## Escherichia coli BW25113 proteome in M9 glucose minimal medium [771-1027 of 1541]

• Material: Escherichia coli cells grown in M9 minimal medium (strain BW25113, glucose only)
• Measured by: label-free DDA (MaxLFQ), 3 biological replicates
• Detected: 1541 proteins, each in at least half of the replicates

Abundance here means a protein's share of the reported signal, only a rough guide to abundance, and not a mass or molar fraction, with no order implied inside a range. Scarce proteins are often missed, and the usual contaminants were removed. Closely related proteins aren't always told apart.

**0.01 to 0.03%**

| gene | description |
| --- | --- |
| acs | Acetyl-coenzyme A synthetase |
| agp | Glucose-1-phosphatase |
| allR | HTH-type transcriptional repressor AllR |
| alr | Alanine racemase, biosynthetic |
| amyA | Cytoplasmic alpha-amylase |
| arcB | Aerobic respiration control sensor protein ArcB |
| argA | Amino-acid acetyltransferase |
| argR | Arginine repressor |
| artP | Arginine transport ATP-binding protein ArtP |
| baeR | Transcriptional regulatory protein BaeR |
| bamE | Outer membrane protein assembly factor BamE |
| bepA | Beta-barrel assembly-enhancing protease |
| bioA | Adenosylmethionine-8-amino-7-oxononanoate aminotransferase |
| bioH | Pimeloyl-[acyl-carrier protein] methyl ester esterase |
| bisC | Biotin sulfoxide reductase |
| cdd | Cytidine deaminase |
| chbB | PTS system N,N'-diacetylchitobiose-specific EIIB component |
| cirA | Colicin I receptor |
| cobB | NAD-dependent protein deacylase |
| cpdA | 3',5'-cyclic adenosine monophosphate phosphodiesterase CpdA |
| cpdB | 2',3'-cyclic-nucleotide 2'-phosphodiesterase/3'-nucleotidase |
| csdE | Sulfur acceptor protein CsdE |
| cutA | Divalent-cation tolerance protein CutA |
| cyoB | Cytochrome bo(3) ubiquinol oxidase subunit 1 |
| cysA | Sulfate/thiosulfate import ATP-binding protein CysA |
| dacC | D-alanyl-D-alanine carboxypeptidase DacC |
| dapE | Succinyl-diaminopimelate desuccinylase |
| darP | Dual-action ribosomal maturation protein DarP |
| deoA | Thymidine phosphorylase |
| dhaK | PEP-dependent dihydroxyacetone kinase, dihydroxyacetone-binding subunit DhaK |
| diaA | DnaA initiator-associating protein DiaA |
| dkgB | Methylglyoxal reductase DkgB |
| dld | Quinone-dependent D-lactate dehydrogenase |
| dmsD | Tat proofreading chaperone DmsD |
| dsbC | Thiol:disulfide interchange protein DsbC |
| dsbG | Thiol:disulfide interchange protein DsbG |
| ebgR | HTH-type transcriptional regulator EbgR |
| eco | Ecotin |
| entA | 2,3-dihydro-2,3-dihydroxybenzoate dehydrogenase |
| era | GTPase Era |
| fadR | Fatty acid metabolism regulator protein |
| fdhE | Protein FdhE |
| fepB | Ferric enterobactin-binding periplasmic protein FepB |
| fetA | Probable iron export ATP-binding protein FetA |
| ffh | Signal recognition particle protein |
| folA | Dihydrofolate reductase |
| folK | 2-amino-4-hydroxy-6-hydroxymethyldihydropteridine pyrophosphokinase |
| fpr | Flavodoxin/ferredoxin--NADP reductase |
| frsA | Esterase FrsA |
| ftsH | ATP-dependent zinc metalloprotease FtsH |
| ftsY | Signal recognition particle receptor FtsY |
| gabT | 4-aminobutyrate aminotransferase GabT |
| glcG | Protein GlcG |
| gloB | Hydroxyacylglutathione hydrolase GloB |
| gpmB | Probable phosphoglycerate mutase GpmB |
| grcA | Autonomous glycyl radical cofactor |
| gsk | Guanosine-inosine kinase |
| gss | Bifunctional glutathionylspermidine synthetase/amidase |
| guaC | GMP reductase |
| gyrA | DNA gyrase subunit A |
| gyrB | DNA gyrase subunit B |
| hemN | Oxygen-independent coproporphyrinogen III oxidase |
| hflK | Modulator of FtsH protease HflK |
| hsdM | Type I restriction enzyme EcoKI methylase subunit |
| hslU | ATP-dependent protease ATPase subunit HslU |
| htpX | Protease HtpX |
| ilvA | L-threonine dehydratase biosynthetic IlvA |
| ispA | Farnesyl diphosphate synthase |
| ispD | 2-C-methyl-D-erythritol 4-phosphate cytidylyltransferase |
| ispG | 4-hydroxy-3-methylbut-2-en-1-yl diphosphate synthase (flavodoxin) |
| ispH | 4-hydroxy-3-methylbut-2-enyl diphosphate reductase |
| katE | Catalase HPII |
| kdgR | HTH-type transcriptional regulator KdgR |
| ldcA | Murein tetrapeptide carboxypeptidase |
| ldhA | D-lactate dehydrogenase |
| lepA | Elongation factor 4 |
| lexA | LexA repressor |
| ligA | DNA ligase |
| lolD | Lipoprotein-releasing system ATP-binding protein LolD |
| lon | Lon protease |
| lpxC | UDP-3-O-acyl-N-acetylglucosamine deacetylase |
| ltaE | Low specificity L-threonine aldolase |
| mak | Fructokinase |
| malM | Maltose operon periplasmic protein |
| manX | PTS system mannose-specific EIIAB component |
| matP | Macrodomain Ter protein |
| mdoG | Glucans biosynthesis protein G |
| menC | o-succinylbenzoate synthase |
| menI | 1,4-dihydroxy-2-naphthoyl-CoA hydrolase |
| mlaB | Intermembrane phospholipid transport system binding protein MlaB |
| mltA | Membrane-bound lytic murein transglycosylase A |
| mnaT | L-amino acid N-acyltransferase MnaT |
| moaC | Cyclic pyranopterin monophosphate synthase |
| mog | Molybdopterin adenylyltransferase |
| mpl | UDP-N-acetylmuramate--L-alanyl-gamma-D-glutamyl-meso-2,6-diaminoheptandioate ligase |
| mppA | Periplasmic murein peptide-binding protein MppA |
| mqo | Malate:quinone oxidoreductase |
| murB | UDP-N-acetylenolpyruvoylglucosamine reductase |
| nadB | L-aspartate oxidase |
| nemA | N-ethylmaleimide reductase |
| nfo | Endonuclease 4 |
| nikR | Nickel-responsive regulator |
| nrdA | Ribonucleoside-diphosphate reductase 1 subunit alpha |
| nrdF | Ribonucleoside-diphosphate reductase 2 subunit beta |
| nudE | ADP compounds hydrolase NudE |
| nudF | ADP-ribose pyrophosphatase |
| nudK | GDP-mannose pyrophosphatase |
| nuoC | NADH-quinone oxidoreductase subunit C/D |
| nuoE | NADH-quinone oxidoreductase subunit E |
| nuoG | NADH-quinone oxidoreductase subunit G |
| obgE | GTPase ObgE/CgtA |
| otsA | Trehalose-6-phosphate synthase |
| oxyR | DNA-binding transcriptional dual regulator OxyR |
| pdxA | 4-hydroxythreonine-4-phosphate dehydrogenase |
| pdxH | Pyridoxine/pyridoxamine 5'-phosphate oxidase |
| pdxJ | Pyridoxine 5'-phosphate synthase |
| pdxY | Pyridoxal kinase PdxY |
| pepA | Cytosol aminopeptidase |
| pepB | Peptidase B |
| pepP | Xaa-Pro aminopeptidase |
| poxB | Pyruvate dehydrogenase [ubiquinone] |
| ppiD | Periplasmic chaperone PpiD |
| ppsR | Phosphoenolpyruvate synthase regulatory protein |
| prc | Tail-specific protease |
| prfA | Peptide chain release factor RF1 |
| proA | Gamma-glutamyl phosphate reductase |
| pta | Phosphate acetyltransferase |
| ptsG | PTS system glucose-specific EIICB component |
| purF | Amidophosphoribosyltransferase |
| purR | HTH-type transcriptional repressor PurR |
| pykA | Pyruvate kinase II |
| pyrH | Uridylate kinase |
| qorB | Quinone oxidoreductase 2 |
| queD | 6-carboxy-5,6,7,8-tetrahydropterin synthase |
| queE | 7-carboxy-7-deazaguanine synthase |
| queF | NADPH-dependent 7-cyano-7-deazaguanine reductase |
| rfaH | Transcription antitermination protein RfaH |
| rffG | dTDP-glucose 4,6-dehydratase 2 |
| rimI | [Ribosomal protein S18]-alanine N-acetyltransferase |
| rlmB | 23S rRNA (guanosine-2'-O-)-methyltransferase RlmB |
| rlmH | Ribosomal RNA large subunit methyltransferase H |
| rlmI | Ribosomal RNA large subunit methyltransferase I |
| rnc | Ribonuclease 3 |
| rodZ | Cytoskeleton protein RodZ |
| rseB | Sigma-E factor regulatory protein RseB |
| rsgA | Small ribosomal subunit biogenesis GTPase RsgA |
| rsmA | Ribosomal RNA small subunit methyltransferase A |
| rsmC | Ribosomal RNA small subunit methyltransferase C |
| rsmD | Ribosomal RNA small subunit methyltransferase D |
| rsmG | Ribosomal RNA small subunit methyltransferase G |
| secG | Protein-export membrane protein SecG |
| seqA | Negative modulator of initiation of replication |
| sodC | Superoxide dismutase [Cu-Zn] |
| speB | Agmatinase |
| speG | Spermidine N(1)-acetyltransferase |
| sspB | Stringent starvation protein B |
| sucA | 2-oxoglutarate dehydrogenase E1 component |
| syd | Protein Syd |
| tdk | Thymidine kinase |
| tesA | Thioesterase 1/protease 1/lysophospholipase L1 |
| thiL | Thiamine-monophosphate kinase |
| thrS | Threonine--tRNA ligase |
| tmk | Thymidylate kinase |
| topA | DNA topoisomerase 1 |
| treA | Periplasmic trehalase |
| trhP | tRNA hydroxylation protein P |
| trmA | tRNA/tmRNA (uracil-C(5))-methyltransferase |
| trmD | tRNA (guanine-N(1)-)-methyltransferase |
| trmJ | tRNA (cytidine/uridine-2'-O-)-methyltransferase TrmJ |
| trpE | Anthranilate synthase component 1 |
| trpGD | Bifunctional protein TrpGD |
| trpR | Trp operon repressor |
| trxC | Thioredoxin 2 |
| tsaB | tRNA threonylcarbamoyladenosine biosynthesis protein TsaB |
| tsaD | tRNA N6-adenosine threonylcarbamoyltransferase |
| tsx | Nucleoside-specific channel-forming protein Tsx |
| tusA | Sulfur carrier protein TusA |
| tusE | Sulfurtransferase TusE |
| ubiX | Flavin prenyltransferase UbiX |
| udk | Uridine kinase |
| ugpB | sn-glycerol-3-phosphate-binding periplasmic protein UgpB |
| ugpQ | Glycerophosphodiester phosphodiesterase, cytoplasmic |
| ushA | Protein UshA |
| uspG | Universal stress protein UP12 |
| uxuA | Mannonate dehydratase |
| wecB | UDP-N-acetylglucosamine 2-epimerase |
| wecE | dTDP-4-amino-4,6-dideoxygalactose transaminase |
| wzzB | Chain length determinant protein |
| yacG | DNA gyrase inhibitor YacG |
| yafK | Putative L,D-transpeptidase YafK |
| yafV | Omega-amidase YafV |
| yaiA | Uncharacterized protein YaiA |
| ybiT | Probable ATP-binding protein YbiT |
| ybiU | Uncharacterized protein YbiU |
| ybjP | Uncharacterized lipoprotein YbjP |
| ycaC | Probable hydrolase YcaC |
| ycaO | Ribosomal protein S12 methylthiotransferase accessory factor YcaO |
| yccX | Acylphosphatase |
| ycdX | Probable phosphatase YcdX |
| yceH | UPF0502 protein YceH |
| ycgL | Protein YcgL |
| yciF | Protein YciF |
| yciK | Uncharacterized oxidoreductase YciK |
| yciT | Uncharacterized HTH-type transcriptional regulator YciT |
| yciW | Uncharacterized protein YciW |
| yddE | Uncharacterized isomerase YddE |
| ydhF | Oxidoreductase YdhF |
| ydhQ | Protein YdhQ |
| ydhR | Putative monooxygenase YdhR |
| yeaO | Uncharacterized protein YeaO |
| yecD | Isochorismatase family protein YecD |
| yecM | Protein YecM |
| yeiR | Zinc chaperone YeiR |
| yfbR | 5'-deoxynucleotidase YfbR |
| yfeY | Uncharacterized protein YfeY |
| yfgJ | Uncharacterized protein YfgJ |
| yfiF | Uncharacterized tRNA/rRNA methyltransferase YfiF |
| yfiH | Purine nucleoside phosphorylase YfiH |
| ygeA | Broad specificity amino-acid racemase YgeA |
| yggE | Uncharacterized protein YggE |
| yggN | Uncharacterized protein YggN |
| ygiB | UPF0441 protein YgiB |
| ygiF | Inorganic triphosphatase |
| yhbO | Protein/nucleic acid deglycase 2 |
| yhdE | dTTP/UTP pyrophosphatase |
| yidC | Membrane protein insertase YidC |
| yigB | 5-amino-6-(5-phospho-D-ribitylamino)uracil phosphatase YigB |
| yigL | Pyridoxal phosphate phosphatase YigL |
| yiiS | UPF0381 protein YiiS |
| yjjX | Inosine/xanthosine triphosphatase |
| ymjA | Uncharacterized protein YmjA |
| yodD | Uncharacterized protein YodD |
| yqcC | Uncharacterized protein YqcC |
| yqjG | Glutathionyl-hydroquinone reductase YqjG |
| yrdA | Protein YrdA |
| zapD | Cell division protein ZapD |
| zur | Zinc uptake regulation protein |

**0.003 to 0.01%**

| gene | description |
| --- | --- |
| cmoA | Carboxy-S-adenosyl-L-methionine synthase |
| deaD | ATP-dependent RNA helicase DeaD |
| hemE | Uroporphyrinogen decarboxylase |
| hslV | ATP-dependent protease subunit HslV |
| ibaG | Acid stress protein IbaG |
| ilvI | Acetolactate synthase isozyme 3 large subunit |
| mltB | Membrane-bound lytic murein transglycosylase B |
| mtfA | Mlc titration factor A |
| murC | UDP-N-acetylmuramate--L-alanine ligase |
| nagE | PTS system N-acetylglucosamine-specific EIICBA component |
| nudJ | Phosphatase NudJ |
| pqqL | Probable zinc protease PqqL |
| ribF | Bifunctional riboflavin kinase/FMN adenylyltransferase |
| rlmN | Dual-specificity RNA methyltransferase RlmN |
| yaeR | Uncharacterized protein YaeR |
| ybcJ | Putative RNA-binding protein YbcJ |
| yciE | Protein YciE |
| yeiG | S-formylglutathione hydrolase YeiG |
| yejK | Nucleoid-associated protein YejK |
| yhbW | Luciferase-like monooxygenase |